Cer 18:1;O2/18:0

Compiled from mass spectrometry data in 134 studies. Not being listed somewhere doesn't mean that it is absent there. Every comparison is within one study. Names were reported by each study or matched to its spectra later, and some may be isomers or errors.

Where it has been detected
- blood plasma (Homo sapiens); 15 studies
- liver (Mus musculus); 14 studies
- blood plasma (Mus musculus); 8 studies
- retina (Mus musculus); 4 studies
- blood serum (Mus musculus); 4 studies
- blood serum (Homo sapiens); 3 studies
- feces (Homo sapiens); 3 studies
- A549 cells (Homo sapiens); 3 studies
- heart (Mus musculus); 3 studies
- brain (Mus musculus); 3 studies
- feces (Mus musculus); 3 studies
- skeletal muscle (Mus musculus); 3 studies
- lung (Mus musculus); 3 studies
- cerebral cortex (Mus musculus); 3 studies
- blood plasma (Rattus norvegicus); 3 studies
- HEK293 cells (Homo sapiens); 2 studies
- Th17 cells (Homo sapiens); 2 studies
- left ventricle (Homo sapiens); 2 studies
- MIA PaCa-2 cells (Homo sapiens); 2 studies
- iPSC-derived microglia (Homo sapiens); 2 studies
- brown adipose tissue (Mus musculus); 2 studies
- ear skin (Mus musculus); 2 studies
- white adipose tissue (Mus musculus); 2 studies
- spinal cord (Mus musculus); 2 studies
- cecal contents (Mus musculus); 2 studies
- bone marrow-derived macrophages (Mus musculus); 2 studies
- basal ganglia (Mus musculus); 2 studies
- cerebellum (Mus musculus); 2 studies
- hippocampus (Mus musculus); 2 studies
- hypothalamus (Mus musculus); 2 studies
- medulla (Mus musculus); 2 studies
- midbrain (Mus musculus); 2 studies
- olfactory bulb (Mus musculus); 2 studies
- pons (Mus musculus); 2 studies
- thalamus (Mus musculus); 2 studies
- liver tumor (Mus musculus); 2 studies
- cerebrum (Mus musculus); 2 studies
- right ventricle (Ovis aries); 2 studies
- liver (Rattus norvegicus); 2 studies
- blood serum (Bos taurus); 1 study
- blood plasma (Canis lupus familiaris); 1 study
- 17CM98 cells (Canis lupus familiaris); 1 study
- Abram cells (Canis lupus familiaris); 1 study
- Angus cells (Canis lupus familiaris); 1 study
- Bliley cells (Canis lupus familiaris); 1 study
- C2 cells (Canis lupus familiaris); 1 study
- CML10C2 cells (Canis lupus familiaris); 1 study
- CML6M cells (Canis lupus familiaris); 1 study
- CMT12 cells (Canis lupus familiaris); 1 study
- CMT27 cells (Canis lupus familiaris); 1 study
- CTAC cells (Canis lupus familiaris); 1 study
- Cindy-HSA cells (Canis lupus familiaris); 1 study
- D17 cells (Canis lupus familiaris); 1 study
- DH82 cells (Canis lupus familiaris); 1 study
- Den-HSA cells (Canis lupus familiaris); 1 study
- Gracie cells (Canis lupus familiaris); 1 study
- HMPOS cells (Canis lupus familiaris); 1 study
- Jones cells (Canis lupus familiaris); 1 study
- Kinsey cells (Canis lupus familiaris); 1 study
- McKinley cells (Canis lupus familiaris); 1 study
- Nike cells (Canis lupus familiaris); 1 study
- OS24 cells (Canis lupus familiaris); 1 study
- OSA8 cells (Canis lupus familiaris); 1 study
- PARKS cells (Canis lupus familiaris); 1 study
- SB cells (Canis lupus familiaris); 1 study
- STSA-1 cells (Canis lupus familiaris); 1 study
- Tyler1 cells (Canis lupus familiaris); 1 study
- Yamane cells (Canis lupus familiaris); 1 study
- skeletal muscle (Danio rerio); 1 study
- head (Drosophila melanogaster); 1 study
- Huh7 cells (Homo sapiens); 1 study
- Huh-7 Lok cells (Homo sapiens); 1 study
- lung fibroblasts (Homo sapiens); 1 study
- skeletal muscle (Homo sapiens); 1 study
- dermal fibroblasts (Homo sapiens); 1 study
- melanoma xenograft tumor (Homo sapiens with Mus musculus); 1 study
- esophagus (Homo sapiens); 1 study
- Jurkat cells (Homo sapiens); 1 study
- activated T cell blasts (Homo sapiens); 1 study
- bone (Homo sapiens); 1 study
- A375 cells (Homo sapiens); 1 study
- A549 cells (Homo sapiens with Rickettsia parkeri); 1 study
- hippocampus (Homo sapiens); 1 study
- HCT116 spheroids (Homo sapiens); 1 study
- HT-29 spheroids (Homo sapiens); 1 study
- aortic valve (Homo sapiens); 1 study
- MCF-7 cells (Homo sapiens); 1 study
- T-47D cells (Homo sapiens); 1 study
- T3M4 cells (Homo sapiens); 1 study
- blood (Homo sapiens); 1 study
- temporal cortex (Brodmann area 38) (Homo sapiens); 1 study
- RCC4 cells (Homo sapiens); 1 study
- HT-1080 cells (Homo sapiens); 1 study
- glioblastoma stem cells (Homo sapiens); 1 study
- microglia (Homo sapiens); 1 study
- brain (Mesocricetus auratus); 1 study
- adrenal gland (Mus musculus); 1 study
- eye (Mus musculus); 1 study
- kidney (Mus musculus); 1 study
- small intestine (Mus musculus); 1 study
- testis (Mus musculus); 1 study
- dorsal root ganglion (Mus musculus); 1 study
- sciatic nerve (Mus musculus); 1 study
- cecal contents (Mus musculus with Clostridioides difficile); 1 study
- cecum (Mus musculus); 1 study
- cecum (Mus musculus with Bacteroides thetaiotaomicron); 1 study
- RAW264.7 cells (Mus musculus); 1 study
- cortical neurons (Mus musculus); 1 study
- cecal contents (Mus musculus with Eggerthella lenta); 1 study
- large intestine contents (Mus musculus); 1 study
- large intestine contents (Mus musculus with Eggerthella lenta); 1 study
- small intestine contents (Mus musculus); 1 study
- small intestine contents (Mus musculus with Eggerthella lenta); 1 study
- blood serum (Mus musculus with Toxoplasma gondii); 1 study
- lung (Mus musculus with Mycobacterium tuberculosis); 1 study
- inguinal adipose tissue (Mus musculus); 1 study
- perigonadal adipose tissue (Mus musculus); 1 study
- choroid/RPE (Mus musculus); 1 study
- paw skin (Mus musculus); 1 study
- heart ventricle (Mus musculus); 1 study
- CD8+ T cells (Mus musculus); 1 study
- mPDAC1 cells (Mus musculus); 1 study
- pancreatic cancer cells (Mus musculus); 1 study
- CD4+ T cells (Mus musculus); 1 study
- microglia (Mus musculus); 1 study
- cortex (Mus musculus); 1 study
- white adipose tissue (Myotis lucifugus); 1 study
- blood serum (Rattus norvegicus); 1 study
- hippocampus (Rattus norvegicus); 1 study
- gastrocnemius muscle (Rattus norvegicus); 1 study
- heart (Rattus norvegicus); 1 study
- lung (Rattus norvegicus); 1 study
- optic chiasm (Xenopus laevis); 1 study
- optic tectum (Xenopus laevis); 1 study
- small intestine lumen (microbial community with Homo sapiens); 1 study
- stool (microbial community with Homo sapiens); 1 study
- feces (microbial community with Homo sapiens); 1 study

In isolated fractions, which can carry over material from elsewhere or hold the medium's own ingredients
- adipocytes, culture medium (Homo sapiens); 1 study
- adipocyte and ovarian cancer co-culture, culture medium (Homo sapiens); 1 study
- skeletal muscle, mitochondria (Homo sapiens); 1 study
- SH-SY5Y cells, endolysosomes (Homo sapiens); 1 study
- U2OS cells, mitochondria (Homo sapiens); 1 study
- U2OS cells, SMA-solubilized mitochondrial membranes (Homo sapiens); 1 study
- spinal cord, myelin (Mus musculus); 1 study
- RAW264.7 cells, dense microsomes (Mus musculus); 1 study
- RAW264.7 cells, mitochondria (Mus musculus); 1 study
- RAW264.7 cells, nucleus (Mus musculus); 1 study
- RAW264.7 cells, plasma membrane (Mus musculus); 1 study
- heart, mitochondria (Mus musculus); 1 study
- skeletal muscle, mitochondria (Mus musculus); 1 study
- kidney cortex, mitochondria (Rattus norvegicus); 1 study

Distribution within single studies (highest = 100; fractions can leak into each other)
- Mus musculus: hippocampus 100, hypothalamus 94, basal ganglia 86, cerebral cortex 76, down to medulla 28

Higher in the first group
- tricuspid aortic valve tissue from female patients with fibro-calcific aortic valve disease | calcific vs mildly diseased section | 1.8× (n=6)
- blood plasma of fasted adult Beagle dogs in the tetracosactide study | tetracosactide (25 weeks) vs before treatment | 3.3× (n=6)
- EDTA blood plasma of 10-month-old male db/db mice vs EDTA blood plasma of 10-month-old male db/m mice | db/db diabetic vs db/m control, both at daytime (ZT5) | 17× (n=4)
- EDTA blood plasma of 10-month-old male db/db mice vs EDTA blood plasma of 10-month-old male db/m mice | db/db diabetic vs db/m control, both at night (ZT17) | 15× (n=3)
- plasma of mice bearing A375 human melanoma xenografts | long-chain triglyceride ketogenic diet vs control diet | 3.4× (n=11)
- plasma of mice bearing A375 human melanoma xenografts | LCT-MCT ketogenic diet vs control diet | 2.6× (n=10)
- plasma of mice bearing WM3000 human melanoma xenografts | long-chain triglyceride ketogenic diet vs control diet | 1.9× (n=12)
- plasma of mice bearing WM3311 human melanoma xenografts | long-chain triglyceride ketogenic diet vs control diet | 2.5× (n=10); this study has 3 more such comparisons
- blood plasma of B16F10 melanoma-bearing C57BL/6 mice | SCD inhibitor CAY10566 vs vehicle, both on low oleic acid diet | 6× (n=6)
- blood plasma of rats fed a high-fat diet vs blood plasma of rats fed a low-fat control diet | high-fat diet vs low-fat control diet, before meal | 2.1× (n=10)
- blood plasma of rats fed a high-fat diet vs blood plasma of rats fed a low-fat control diet | high-fat diet vs low-fat control diet, after meal | 2.1× (n=10)
- blood plasma of adult male FVB/NJ mice | streptozotocin-induced diabetes (16 weeks) vs non-diabetic vehicle | 1.6× (n=6)
- serum of adult male C57BL/6 mice | high-fat diet vs chow diet, both with plain water | 6.1× (n=11)
- serum of adult male C57BL/6 mice 7 weeks after infection or mock infection | Toxoplasma gondii infection (7 weeks) vs uninfected | 1.6× (n=9)
- serum of adult people | sepsis-induced direct (pulmonary) ARDS vs healthy controls | 1.6× (n=30)
- bone marrow-derived macrophages from male C57BL/6J mice | TLR3 ligand (48 h) vs untreated | 1.9× (n=4)
- bone marrow-derived macrophages from male C57BL/6J mice | TLR4 ligand (48 h) vs untreated | 3.2× (n=4)
- bone marrow-derived macrophages from male C57BL/6J mice | TLR7 ligand (48 h) vs untreated | 1.6× (n=4)
- bone marrow-derived macrophages from male C57BL/6J mice | TLR9 ligand (48 h) vs untreated | 2.3× (n=4); this study has 2 more such comparisons
- bone marrow-derived macrophages differentiated in culture from C57BL/6J mice | TLR3 ligand (24 h) vs untreated | 2.7× (n=4)
- bone marrow-derived macrophages differentiated in culture from C57BL/6J mice | TLR4 ligand (24 h) vs untreated | 2.5× (n=4)
- bone marrow-derived macrophages differentiated in culture from C57BL/6J mice | TLR9 ligand (24 h) vs untreated | 1.5× (n=4)
- bone marrow-derived macrophages differentiated in culture from C57BL/6J mice | TLR2 ligand (48 h) vs untreated | 2.2× (n=4); this study has 4 more such comparisons
- bone marrow-derived macrophages from C57BL/6J mice | TLR2 ligand (48 h) vs untreated, wild type | 2.4× (n=4)
- bone marrow-derived macrophages from C57BL/6J mice | TLR3 ligand (48 h) vs untreated, wild type | 2.8× (n=3)
- bone marrow-derived macrophages from C57BL/6J mice | TLR4 ligand (48 h) vs untreated, wild type | 2.9× (n=4)
- bone marrow-derived macrophages from C57BL/6J mice | TLR2 ligand (48 h) vs untreated, TRIF knockout | 1.9× (n=4); this study has 2 more such comparisons
- bone marrow-derived macrophages from C57BL/6J mice | TLR3 ligand (48 h) vs untreated | 1.6× (n=4)
- bone marrow-derived macrophages from C57BL/6J mice | TLR7 ligand (48 h) vs untreated | 1.7× (n=4)
- bone marrow-derived macrophages from C57BL/6J mice | TLR9 ligand (48 h) vs untreated | 1.6× (n=4)
- bone marrow-derived macrophages from C57BL/6J mice | TLR4 ligand (48 h) vs untreated, in MyD88 knockout | 2.3× (n=4)
- bone marrow-derived macrophages from C57BL/6J mice, wild-type | interferon-beta vs untreated | 1.9× (n=4)
- bone marrow-derived macrophages from C57BL/6J mice, wild-type | TLR3 ligand vs untreated | 2.9× (n=4)
- bone marrow-derived macrophages from C57BL/6J mice, wild-type | TLR4 ligand vs untreated | 4.3× (n=4)
- bone marrow-derived macrophages from C57BL/6J mice, wild-type | TLR4 ligand plus interferon-gamma vs untreated | 4.9× (n=4)
- bone marrow-derived macrophages from C57BL/6J mice, IFNAR knockout | TLR4 ligand plus interferon-gamma vs untreated, in IFNAR knockout cells | 7× (n=4)
- bone marrow-derived macrophages from mice | hippuric acid pre-treatment vs none, both stimulated with LPS plus IFNγ | 1.6× (n=4)
- CD4+ T cells from human umbilical cord blood activated with anti-CD3/anti-CD28 in culture | Th17 differentiation vs Th0 control | 1.8× (n=4)
- cecal content of cefoperazone-treated adult C57BL/6 mice | 30 h after C. difficile challenge vs before challenge | 1.7× (n=7)
- patient-derived dedifferentiated liposarcoma cell lines | atorvastatin (72 h) vs untreated | 1.9× (n=18)
- ear skin of mice at 10 weeks of age | Spade vs wild type at 10 weeks | 2× (n=3)
- human HCT 116 colon carcinoma cells | outer layer of 3D spheroid vs 2D monolayer | 3.8× (n=4)
- human HCT 116 colorectal cancer spheroids | cerulenin (IC50, 48 h) vs control | 2.5× (n=5)
- liver of male C57BL/6 mice at 8 weeks of diet | trans-fat diet vs control diet, 8 weeks | 2.2× (n=6)
- liver of male C57BL/6 mice at 24 weeks of diet | trans-fat diet vs control diet, 24 weeks | 2.2× (n=6)
- liver of adult male C57BL/6 mice | high-fat diet for mother and offspring vs control diet for both | 2.2× (n=4)
- hepatocellular carcinoma tumor tissue of adult male C57BL/6N mice vs liver of adult male C57BL/6N mice | tumor vs adjacent liver, high fat diet with diethylnitrosamine | 3.4× (n=4)
- human MCF-7 breast cancer cells | giredestrant plus palbociclib (7 days) vs DMSO | 1.6× (n=4)
- FACS-sorted microglia from brains of mice | APP knock-in vs no APP knock-in, wild-type Gpr34, 8 months old | 1.7× (n=10)
- FACS-sorted microglia from brains of mice | APP knock-in vs no APP knock-in, wild-type Gpr34, 16 months old | 1.7× (n=6)
- KrasG12D; Trp53-null mouse pancreatic ductal adenocarcinoma cells (mPDAC1) cultured in TIFM supplemented with 1.149 mM arginine vs KrasG12D; Trp53-null mouse pancreatic ductal adenocarcinoma cells (mPDAC1) cultured in TIFM | arginine supplementation (1.149 mM) vs none, in TIFM with lipid-replete serum | 1.6× (n=3)

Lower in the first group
- human A375 melanoma cells | vemurafenib-resistant vs parental | 2.7× (n=4)
- human A375 melanoma cells | ranolazine vs no ranolazine, in vemurafenib-resistant cells | 3.4× (n=4)
- human T cell blasts activated in vitro from peripheral blood mononuclear cells with IL-2 and PHA | bacterial sphingomyelinase (3 h) vs untreated | 1.5× (n=5)
- blood plasma of adult men | chronic fatigue syndrome vs healthy control | 1.6× (n=18)
- blood plasma of adult male F344 rats | 8 weeks of endurance treadmill training vs 8 weeks sedentary control | 1.5× (n=5)
- bone marrow-derived macrophages from mice | LPS plus IFNγ vs untreated | 5.6× (n=4)
- in vitro differentiated CD4+ T cells from wild-type C57BL/6 mice | Th17 conditions vs no added cytokines, wild type | 2× (n=3)
- human dermal fibroblasts | GOLPH3 overexpression vs untreated | 2× (n=3)
- feces of female C57BL/6J mice bearing subcutaneous tumors | grain-based chow vs low-fiber purified diet, both with anti-PD-1 | 9.1× (n=6)
- human RKI1 patient-derived glioblastoma stem cells | CMPD1 (25 µM, 14 days) persister cells vs untreated parent cells | 13× (n=3)
- human Jurkat T cells | bacterial sphingomyelinase (3 h) vs untreated | 1.5× (n=5)
- liver of adult male C57BL/6J mice | serine/glycine-free vs control high fat diet, both with vehicle | 1.6× (n=10)
- KrasG12D; Trp53-null mouse pancreatic ductal adenocarcinoma cells (mPDAC1) cultured in TIFM | lipid-depleted vs lipid-replete serum, in TIFM | 1.6× (n=3)
- KrasG12D; Trp53-null mouse pancreatic ductal adenocarcinoma cells (mPDAC1) cultured in TIFM supplemented with 1.149 mM arginine | lipid-depleted vs lipid-replete serum, in TIFM + arginine | 1.6× (n=3)
- paw skin of adult male C57BL/6J mice | myriocin vs vehicle, both on serine/glycine-free high fat diet | 1.9× (n=11)

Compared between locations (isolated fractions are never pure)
- Mus musculus | brown vs white adipose tissue | 3.6× higher (n=5)
- brain regions of 92-week-old wild-type C57BL/6N mice | cerebellum vs cerebral cortex | 1.7× lower (n=16)
- brain regions of 92-week-old wild-type C57BL/6N mice | olfactory bulb vs cerebral cortex | 1.8× lower (n=15)